Tc00.1047053506297.330 (40S ribosomal protein S15a, putative), Trypanosoma cruzi

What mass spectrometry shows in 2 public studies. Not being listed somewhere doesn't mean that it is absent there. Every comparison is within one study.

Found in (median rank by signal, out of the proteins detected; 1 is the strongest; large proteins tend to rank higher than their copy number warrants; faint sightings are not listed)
epimastigotes  no. 92 of 7500 (1 study)
amastigotes  no. 97 of 4700 (1 study)
trypomastigotes  no. 130 of 3400 (1 study)
cultured cells  no. 190 of 1900 (1 study)
cultured cells  no. 290 of 1900 (1 study)